# Selenide, water dikinase 2 (Sephs2) in Mus musculus

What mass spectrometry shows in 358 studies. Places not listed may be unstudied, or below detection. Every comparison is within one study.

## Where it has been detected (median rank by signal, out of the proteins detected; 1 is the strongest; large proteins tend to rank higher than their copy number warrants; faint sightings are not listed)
- round spermatids  rank 500 of 6100 (2 studies, 400 to 600)
- kidney tubules  rank 660 of 6100 (2 studies, 620 to 710)
- liver  rank 580 of 4500 (96 studies, middle half 420 to 840)
- intestinal crypts  rank 710 of 4100 (1 study)
- small intestine epithelium  rank 890 of 4900 (1 study)
- hepatocytes  rank 1100 of 5300 (4 studies, 320 to 1900)
- primary hepatocytes  rank 1000 of 4900 (2 studies, 500 to 1500)
- testis  rank 1100 of 5500 (8 studies, middle half 830 to 1700)
- pancreas  rank 1300 of 7000 (3 studies, 1100 to 1500)
- kidney  rank 1100 of 4800 (26 studies, middle half 900 to 1500)
- adipose tissue  rank 1500 of 6500 (1 study)
- oocytes and preimplantation embryos  rank 990 of 2600 (1 study)
- Paneth cells (Mus musculus with Salmonella enterica)  rank 1300 of 4600 (1 study)
- Paneth cells  rank 1400 of 4600 (1 study)
- brown adipose tissue  rank 1400 of 4700 (8 studies, middle half 1300 to 1800)
- cortex  rank 1800 of 6700 (1 study)
- 4-cell embryo  rank 1300 of 3600 (2 studies, 1200 to 1500)
- kidney cortex  rank 920 of 1700 (1 study)
- intestine  rank 2000 of 7600 (3 studies, 870 to 2500)
- late 2-cell embryo  rank 1700 of 5200 (2 studies)
- 8-cell embryo  rank 1500 of 3900 (2 studies, 1200 to 1800)
- MII oocytes  rank 1700 of 5200 (3 studies, 1500 to 2000)
- leukemia stem cells  rank 1900 of 6100 (2 studies, 1700 to 2100)
- subcutaneous adipose tissue  rank 1900 of 6200 (2 studies, 1300 to 2500)
- small intestine  rank 2000 of 6000 (2 studies, 1900 to 2000)
- sperm  rank 1700 of 4200 (3 studies, 1200 to 2800)
- late 1-cell embryo  rank 1900 of 5200 (2 studies, 1800 to 2000)
- lung neutrophils  rank 1700 of 4000 (2 studies, 1600 to 1800)
- 2-cell embryo  rank 1300 of 2200 (1 study)
- pancreatic islets  rank 2400 of 7200 (4 studies, 2000 to 4300)
- 1-cell embryo  rank 1400 of 2500 (1 study)
- retina  rank 2200 of 6100 (5 studies, 1400 to 3400)
- visceral adipose tissue  rank 2300 of 6300 (2 studies, 1600 to 2900)
- AML cells  rank 2200 of 5600 (1 study)
- muscle stem cells  rank 2200 of 5900 (2 studies, 1300 to 3200)
- blastocyst  rank 2000 of 4400 (3 studies, 1600 to 3200)
- proximal colon  rank 2400 of 5900 (1 study)
- gonadal adipose tissue  rank 2500 of 6400 (1 study)
- reprogrammed hepatocytes  rank 1900 of 3800 (1 study)
- thymus  rank 2800 of 7800 (3 studies, 2400 to 3600)
- rectus femoris muscle  rank 1600 of 2700 (1 study)
- full-grown oocytes  rank 1500 of 2200 (1 study)
- subcutaneous white adipose tissue  rank 2500 of 6100 (3 studies, 2300 to 2800)
- jejunum  rank 2800 of 7600 (2 studies, 1900 to 3600)
- gastrocnemius muscle  rank 2000 of 4100 (3 studies, 2000 to 2600)
- ileum  rank 2500 of 6100 (1 study)
- preMegE bone marrow progenitors  rank 2100 of 4200 (1 study)
- kidney glomerulus  rank 3000 of 8800 (1 study)
- skeletal muscle  rank 2100 of 4200 (6 studies, 1900 to 3700)
- large intestine  rank 2800 of 7300 (1 study)
- CD4+ T cells  rank 2800 of 7100 (7 studies, 2400 to 4300)
- neural retina  rank 2600 of 6200 (2 studies, 2500 to 2800)
- nucleus accumbens  rank 2500 of 5400 (1 study)
- cerebellum  rank 2700 of 6600 (5 studies, 1800 to 4300)
- muscle  rank 2000 of 3500 (1 study)
- spinal cord macrophages  rank 3200 of 8400 (1 study)
- peritoneal macrophages  rank 2900 of 6800 (1 study)
- distal colon  rank 2700 of 6000 (1 study)
- muscle-tendon junction  rank 2000 of 3400 (1 study)
- forearm bone  rank 2800 of 6400 (1 study)
- neural stem cells  rank 2700 of 6000 (2 studies, 1200 to 4200)
- preCFU-E bone marrow progenitors  rank 2400 of 4400 (1 study)
- calvaria  rank 2400 of 4600 (1 study)
- blood myeloid cells  rank 2800 of 6000 (1 study)
- astrocytes  rank 2800 of 6100 (1 study)
- liver sinusoidal endothelial cells  rank 2900 of 6500 (1 study)
- gastric epithelial cells  rank 2400 of 4400 (1 study)
- stomach  rank 3200 of 7700 (3 studies, 2400 to 3800)
- oocytes  rank 2300 of 3700 (3 studies, 2100 to 3400)
- epididymal white adipose tissue  rank 2800 of 5500 (4 studies, 1800 to 3800)
- AML12 cells  rank 2800 of 5800 (2 studies, 2800 to 2900)
- blood progenitor cells  rank 3400 of 8300 (1 study)
- glomerulus  rank 2400 of 4200 (3 studies, 1600 to 2800)
- pancreatic epithelial cells  rank 2800 of 5400 (1 study)
- right ventricle  rank 2600 of 4800 (2 studies, 2000 to 3200)
- T cells  rank 3300 of 7400 (1 study)
- liver-recruited macrophages  rank 2600 of 4600 (1 study)
- lineage-negative bone marrow cells  rank 2400 of 4000 (1 study)
- cecum  rank 2500 of 4200 (1 study)
- tendon  rank 2300 of 3600 (1 study)
- nucleus pulposus  rank 2500 of 4300 (1 study)
- intestinal epithelial cells  rank 3300 of 7300 (1 study)
- dentate gyrus granule cell layer  rank 2400 of 3700 (1 study)
- heart  rank 2700 of 4800 (13 studies, middle half 2500 to 3200)
- pelvis  rank 3000 of 6100 (1 study)
- embryonic stem cells  rank 3100 of 6100 (11 studies, middle half 2300 to 4300)
- RAW264.7 cells  rank 2800 of 5100 (2 studies, 2400 to 3200)
- spermatocytes  rank 3300 of 7000 (1 study)
- quadriceps muscle  rank 2700 of 4700 (2 studies, 2700 to 2800)
- colon  rank 3600 of 8200 (4 studies, 2000 to 4600)
- soleus muscle  rank 2800 of 4900 (4 studies, 2400 to 3400)
- femur  rank 3200 of 6200 (1 study)
- lung  rank 3600 of 7900 (7 studies, 2500 to 4800)
- natural killer cells  rank 2800 of 4600 (2 studies, 2500 to 3000)
- Ba/F3 cells  rank 3000 of 5300 (2 studies, 2600 to 3400)
- CD8+ T cells  rank 3400 of 6700 (9 studies, middle half 2700 to 3500)
- activated B cells  rank 3700 of 7800 (2 studies, 3000 to 4400)
- cytotoxic T cells  rank 3400 of 6700 (4 studies, 2200 to 4000)
- gonadal white adipocytes  rank 3700 of 7600 (1 study)
- bone marrow neutrophils  rank 2600 of 3800 (2 studies, 2400 to 2900)
- dentate gyrus  rank 3000 of 4700 (1 study)
- microglia  rank 3400 of 6100 (8 studies, middle half 2500 to 3500)
- mast cells  rank 3500 of 6600 (1 study)
- spleen B cells  rank 3400 of 5900 (2 studies, 3200 to 3600)
- retinal progenitor cells  rank 3000 of 4700 (1 study)
- cultured microglia  rank 3700 of 7000 (1 study)
- spleen  rank 4000 of 8300 (5 studies, 2600 to 6000)
- prefrontal cortex  rank 3500 of 6400 (1 study)
- γδT17 cells  rank 3400 of 6100 (1 study)
- hematopoietic progenitor cells  rank 3600 of 6600 (1 study)
- left ventricle  rank 3100 of 4800 (3 studies, 1900 to 3100)
- olfactory bulb  rank 3200 of 5200 (2 studies, 2300 to 4200)
- brain  rank 3700 of 6700 (16 studies, middle half 3000 to 4600)
- ovary  rank 3800 of 6900 (2 studies, 3600 to 4000)
- spermatogonia  rank 3900 of 7300 (1 study)
- hippocampus  rank 3800 of 6700 (9 studies, middle half 2600 to 4000)
- MIN6 cells  rank 4300 of 8300 (1 study)
- C2C12 cells  rank 4000 of 7200 (1 study)
- immortalized macrophages  rank 3300 of 4900 (1 study)
- bone marrow  rank 4100 of 7600 (2 studies, 4000 to 4100)
- heart left ventricle  rank 3300 of 5000 (1 study)
- E0771 cells  rank 3600 of 6000 (1 study)
- B cells  rank 3900 of 6800 (2 studies, 3500 to 4300)
- lung fibroblasts  rank 4000 of 7100 (1 study)
- hypothalamus  rank 3700 of 6000 (3 studies, 2200 to 4000)
- thoracic aorta  rank 4300 of 7900 (1 study)
- immortalized bone marrow-derived macrophages  rank 3500 of 5100 (1 study)
- lymph node T cells  rank 4100 of 7000 (1 study)
- cortical astrocytes  rank 4000 of 6500 (1 study)
- BV-2 cells  rank 4100 of 7100 (2 studies)
- cerebral cortex  rank 4100 of 7000 (5 studies, 3000 to 5700)
- colon epithelial cells  rank 4400 of 7300 (2 studies, 3900 to 4800)
- MutuDC cells  rank 4200 of 6400 (1 study)
- B16 cells  rank 3900 of 5600 (1 study)
- thalamus  rank 4900 of 8800 (1 study)
- spinal cord stem cell cultures  rank 4600 of 7700 (1 study)
- striatum  rank 4500 of 7200 (4 studies, 2900 to 6100)
- somites  rank 4700 of 7500 (1 study)
- mini-oocytes  rank 4200 of 6000 (1 study)
- cortical neurons  rank 4600 of 6900 (1 study)
- hepatoma cells  rank 5100 of 8600 (1 study)
- anterior presomitic mesoderm  rank 4900 of 7500 (1 study)
- posterior presomitic mesoderm  rank 4900 of 7400 (1 study)
- glomeruli  rank 5800 of 9700 (1 study)
- IMG microglial cells  rank 5300 of 7800 (2 studies, 5100 to 5500)
- primary neurons  rank 5800 of 9200 (1 study)

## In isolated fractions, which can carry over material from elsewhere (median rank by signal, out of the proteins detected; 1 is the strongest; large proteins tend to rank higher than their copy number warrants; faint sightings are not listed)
- liver, nuclear extract  rank 460 of 6500 (1 study)
- liver, extracellular vesicles  rank 230 of 1400 (1 study)
- liver, extracellular matrix  rank 420 of 2800 (1 study)
- liver, post-nuclear supernatant  rank 510 of 3800 (1 study)
- liver, cytoplasm  rank 680 of 6600 (1 study)
- liver, membranes  rank 700 of 3500 (1 study)
- kidney, nuclear extract  rank 1000 of 7200 (1 study)
- liver, mitochondria  rank 810 of 2700 (1 study)
- bone marrow neutrophils, neutrophil extracellular traps  rank 1100 of 4600 (1 study)
- bone marrow neutrophils, neutrophil extracellular traps (Mus musculus with SFTS virus)  rank 1100 of 4200 (1 study)
- gastrocnemius muscle, soluble fraction  rank 1300 of 4300 (1 study)
- bone marrow, cytoplasm  rank 1700 of 7300 (1 study)

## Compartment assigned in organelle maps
- cytoplasm  liver

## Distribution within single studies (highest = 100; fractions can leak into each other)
- liver 100, kidney 43, brain 11
- kidney 100, thymus 30, spleen 20
- 4-cell embryo 100, late 1-cell embryo 89, late 2-cell embryo 81, 8-cell embryo 80, down to blastocyst 42
- liver 100, kidney 26, brain 8
- liver 100, kidney 69, small intestine 33, gonadal adipose tissue 24, down to spleen 9
- fractions of neural stem cells: cytosol 100, whole 72, nucleus 25

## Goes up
- TLR9 ligand added vs none, in wild-type B cells stimulated with anti-IgM and anti-CD40 — splenic CD23+ B cells from mice, purified and stimulated in vitro — 1.7x (n=4)
- TLR9 ligand added vs none, in Rock1 knockout B cells stimulated with anti-IgM and anti-CD40 — splenic CD23+ B cells from mice, purified and stimulated in vitro — 1.6x (n=4)
- quizartinib (24 h) vs untreated — mouse Ba/F3 cells expressing FLT3-ITD with the insertion in the juxtamembrane domain — 1.5x (n=4)
- 4 weeks vs 1 week of age — brain of C57BL/6J mice — 1.7x (n=9)
- Elp3 knockout vs control, both DMSO — mouse EPP2 pancreatic cancer cells with doxycycline-induced Cas9 — 1.5x (n=5)
- 48 h vs 0 h — mouse embryonic stem cell-derived gastruloids — 1.7x (n=3)
- 72 h vs 0 h — mouse embryonic stem cell-derived gastruloids — 1.8x (n=3)
- 96 h vs 0 h — mouse embryonic stem cell-derived gastruloids — 1.9x (n=3)
- 120 h vs 0 h — mouse embryonic stem cell-derived gastruloids — 2x (n=3)
- differentiated enterocyte-like state (Wnt inhibition with IWP-2) vs crypt-like state (Wnt stimulation with CHIR99021) — mini-gut organoids grown from mouse Lgr5+ intestinal stem cells in Matrigel — 7.1x (n=3)
- differentiated (Wnt inhibition, IWP-2) vs crypt-like (Wnt stimulation, CHIR99021) — mini-gut organoids grown in Matrigel from mouse Lgr5+ intestinal stem cells — 7.1x (n=3)
- 4 weeks vs 1 week of age — kidney of C57BL/6J mice — 2.4x (n=10)
- NPLC0393 vs no NPLC0393, both with CCl4 — liver of male C57BL/6 mice — 1.8x (n=3)
- 4 weeks vs 1 week of age — liver of C57BL/6J mice — 1.8x (n=10)
- p62 T352A knock-in vs p62 wild type, both with hepatocyte Atg7 knockout — cytoplasmic fraction of livers from 3-month-old C57BL/6 mice — 1.7x
- CpG vs mock — MutuDC dendritic cell line from mouse — 1.7x (n=3)
- postnatal day 15 vs day 10 — oocytes isolated from mouse ovaries — 2.2x (n=6)
- siRNA knockdown vs negative control siRNA — cultured NG2-positive pericytes from mouse skin — 2.7x (n=3)
- early pachytene vs zygotene spermatocytes — sorted male germ cells from mouse testis — 1.9x (n=3)
- early diplotene vs late pachytene spermatocytes — sorted male germ cells from mouse testis — 1.9x (n=3)
- cold (5 °C) vs thermoneutral (30 °C), 3 weeks — subcutaneous white adipose tissue of male C57BL/6J mice — 1.5x (n=5)

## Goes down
- LPS + IL-4 stimulation vs naive — primary B cells from mouse lymph nodes, activated in culture — 2.8x (n=3)
- activated vs naive — primary B cells from mouse lymph nodes — 3.4x (n=3)
- LPS and IL-4 (24 h) vs naive — CD19+ B cells sorted from lymph nodes of adult C57BL/6 mice — 1.9x (n=3)
- anti-CD40 + IL-4 (40 h) vs naive — B cells purified from lymph nodes of adult C57BL/6 mice — 2.3x (n=3)
- anti-IgM (40 h) vs naive — B cells purified from lymph nodes of adult C57BL/6 mice — 3.8x (n=3)
- anti-IgM + anti-CD40 (40 h) vs naive — B cells purified from lymph nodes of adult C57BL/6 mice — 3.1x (n=3)
- anti-IgM + anti-CD40 + IL-4 (40 h) vs naive — B cells purified from lymph nodes of adult C57BL/6 mice — 1.6x (n=3)
- anti-IgM + IL-4 (40 h) vs naive — B cells purified from lymph nodes of adult C57BL/6 mice — 1.6x (n=3)
- methyl beta-cyclodextrin (24 h) vs vehicle — membrane fraction of bone marrow cells from INR leukemic mice cultured ex vivo — 1.7x (n=3)
- CD3/CD28 stimulation for 48 h vs not stimulated, Foxk1 knockout — CD8+ T cells from wild-type mice — 1.6x (n=4)
- wild-type C. rodentium-attached cells (6 dpi) vs uninfected — EpCAM+ colonic epithelial cells sorted from distal colon of C57BL/6 mice — 2.4x (n=3)
- CRM12 C. rodentium-attached cells (6 dpi) vs uninfected — EpCAM+ colonic epithelial cells sorted from distal colon of C57BL/6 mice — 2.7x (n=3)
- 2iL to serum/LIF for 7 days vs 2iL — mouse E14Tg2a embryonic stem cells — 1.8x (n=3)
- COX10 knockout vs wild type — gastrocnemius muscle of adult male mice — 2.1x (n=3)
- high-fat diet-induced obesity vs chow-fed control — inguinal white adipose tissue of adult male C57BL/6J mice — 1.5x (n=5)
- wild-type Citrobacter rodentium infection vs uninfected — intestinal epithelial cells isolated from the colon of mice — 1.7x (n=2)
- unilateral ureteral obstruction vs sham operation — kidney of adult mice — 3.3x (n=5)
- ischemia-reperfusion injury vs sham, both on control diet — kidney of male mice — 1.6x (n=3)
- DEN-induced tumor vs saline-treated liver — mitochondria isolated from liver of adult C3H/HeJ mice — 3.8x (n=8)
- DEN-induced tumor vs nontumor tissue of DEN-treated mice — mitochondria isolated from liver of adult C3H/HeJ mice — 2.7x (n=9)
- CCl4 vs olive oil control — liver of male C57BL/6 mice — 1.7x (n=3)
- MYC-driven hepatocellular carcinoma (MYC on) vs normal liver (MYC off) — liver of LAP-tTA/tetO-MYC mice — 5x (n=9)
- hepatocyte Tsc1 knockout with RagA GTP vs wild type — livers of adult female mice after 24 h fasting — 1.7x (n=4)
- hepatocyte-specific Atg7 knockout vs control — cytoplasmic fraction of livers from 3-month-old C57BL/6 mice — 1.7x
- fast food-mimicking diet vs low-fat diet, both at 22 °C for 24 weeks — liver of adult male mice — 1.5x (n=6)
- IgE and IL-33 vs untreated — cultured primary mouse mast cells — 1.5x (n=4)
- IL-4 and IL-33 vs untreated — cultured primary mouse mast cells — 1.9x (n=4)
- IgE, IL-4 and IL-33 vs untreated — cultured primary mouse mast cells — 1.5x (n=4)
- Pkp2 conditional knockout vs control — right ventricle of mice — 1.4x (n=5)
- human aromatase overexpression (AROM+) vs wild type — testis of 11-month-old male mice — 1.8x (n=3)
- Mov10l1 conditional knockout vs littermate control — testes of adult mice — 1.9x (n=5)

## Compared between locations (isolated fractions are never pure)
- cTECs vs mTECs — Mus musculus — 1.5x lower (n=3)
- kidney vs brain — Mus musculus — 3.9x higher (n=2)
- kidney vs brain — Mus musculus — 3.1x higher (n=2)
- kidney vs liver, ZT4 — Mus musculus nuclear extract — 2.7x lower (n=3)
- kidney vs liver, ZT10 — Mus musculus nuclear extract — 4.9x lower (n=3)
- liver vs brain — Mus musculus — 9.2x higher (n=2)
- liver vs brain — Mus musculus — 12x higher (n=2)
- lung vs liver, ZT7 — Mus musculus nuclear extract — 10x lower (n=3)
- lung vs liver, ZT10 — Mus musculus nuclear extract — 32x lower (n=3)
- nucleus vs whole cell input — mouse neural stem cells — 2.9x lower (n=4)
- nucleus vs cytosol — mouse neural stem cells — 4x lower (n=4)